Title: yiaF Uncharacterized protein YiaF in Escherichia coli

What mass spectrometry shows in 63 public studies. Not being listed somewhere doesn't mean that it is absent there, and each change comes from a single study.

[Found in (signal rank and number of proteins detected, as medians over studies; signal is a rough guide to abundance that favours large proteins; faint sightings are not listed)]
biofilm: #330 of 2100 (2 studies, 220 to 440)
cultured cells (Escherichia coli with Escherichia phage hildybeyeler): #580 of 2400 (1 study)
cultured cells: #560 of 1700 (52 studies, middle half 470 to 790)
cultured cells (Escherichia coli with Piromyces finnis): #540 of 1600 (1 study)
cultured cells (Escherichia coli with Eggerthella lenta): #510 of 1300 (1 study)
adhered cells: #540 of 1000 (1 study)
cultured cells (Escherichia coli with Escherichia virus T7): #960 of 2700 (1 study)
SNU-C5 cells (Homo sapiens with Escherichia coli): #5400 of 9100 (1 study)

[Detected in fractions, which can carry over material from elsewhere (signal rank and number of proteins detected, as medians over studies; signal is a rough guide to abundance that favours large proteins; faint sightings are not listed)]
cultured cells, 40S particles: #90 of 1000 (1 study)
cultured cells, 20S particles: #110 of 1100 (1 study)
cultured cells, 50S ribosomal particles: #98 of 860 (1 study)
cultured cells, Tris/Triton X-100-soluble fraction: #99 of 820 (1 study)
cultured cells, 30S ribosomal particles: #150 of 1000 (1 study)
cultured cells, insoluble fraction: #270 of 2000 (2 studies)
cultured cells, membranes: #300 of 1600 (2 studies, 120 to 480)
cultured cells, Tris/SDS-soluble fraction: #200 of 650 (1 study)
cultured cells, membrane vesicles, gradient fraction 5: #420 of 2000 (1 study)
cultured cells, membrane vesicles, gradient fraction 4: #450 of 2000 (1 study)
cultured cells, membrane vesicles, gradient fraction 6: #470 of 2000 (1 study)
cultured cells, membrane vesicles, gradient fraction 7: #530 of 2000 (1 study)
cultured cells, soluble fraction: #610 of 2100 (1 study)
cultured cells, protein aggregates: #680 of 2400 (1 study)

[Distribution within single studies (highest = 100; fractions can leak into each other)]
fractions of cultured cells: membrane vesicles, gradient fraction 5 100, membrane vesicles, gradient fraction 4 99, membranes 81, membrane vesicles, gradient fraction 6 79, down to membrane vesicles 36
fractions of cultured cells: Tris/Triton X-100-soluble fraction 100, Tris/SDS-soluble fraction 37

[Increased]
Escherichia coli W3110 Δrha cells carrying a rhamnose-inducible expression vector, grown in LB | periplasmic hGH production (DsbA signal peptide) vs empty vector | 2.3× (n=3)
Escherichia coli cells grown in M9 minimal medium | glucose plus casamino acids vs glucose only, strain LY177 | 1.7× (n=3)
Escherichia coli K-12 MG1655 cells in late stationary phase LB culture | tsp deletion vs wild type | 2× (n=3)
human SNU-C5 colorectal cancer cells | EPEC-1 TirAA infection (2 h) vs uninfected | 37× (n=2)

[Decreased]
uropathogenic Escherichia coli CFT073 cells grown in MOPS glucose minimal medium | fur ryhB double deletion vs wild type, anaerobic growth | 1.7× (n=3)
uropathogenic Escherichia coli CFT073 cells grown in MOPS glucose minimal medium | aerobic vs anaerobic growth, wild type | 1.5× (n=3)
OOPS interphase (protein-RNA adducts) from UV-cross-linked Escherichia coli K-12 DH5α cells grown in M9LB medium | early stationary phase vs exponential phase | 1.5× (n=3)
formatotrophic engineered Escherichia coli strains carrying a mevalonate pathway plasmid, grown on formate and glucose | K4M-derived strains (cnFDH) vs K4e parent (psFDH), during mevalonate production | 1.7× (n=4)
engineered formatotrophic Escherichia coli K4 strains carrying the mevalonate pathway plasmid | K4M* strain vs K4e parental strain, during mevalonate production | 1.7× (n=4)
engineered formatotrophic Escherichia coli K4 strains carrying the mevalonate pathway plasmid | evolved K4Me1 vs K4e parental strain, during mevalonate production | 1.9× (n=4)
engineered formatotrophic Escherichia coli K4 strains carrying the mevalonate pathway plasmid | evolved K4Me2 vs K4e parental strain, during mevalonate production | 1.7× (n=4)
engineered formatotrophic Escherichia coli K4 strains | K4M* strain vs K4e parental strain | 2.2× (n=3); this study has 2 more such comparisons

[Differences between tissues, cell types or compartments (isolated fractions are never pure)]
Escherichia coli K-12 MG1655 cells grown in LB to early stationary phase | Tris/Triton X-100-soluble fraction vs Tris-soluble fraction | quantified only in Triton-soluble (n=3)
Escherichia coli K-12 MG1655 cells grown in LB to early stationary phase | Tris/SDS-soluble fraction vs Tris-soluble fraction | quantified only in SDS-soluble (n=3)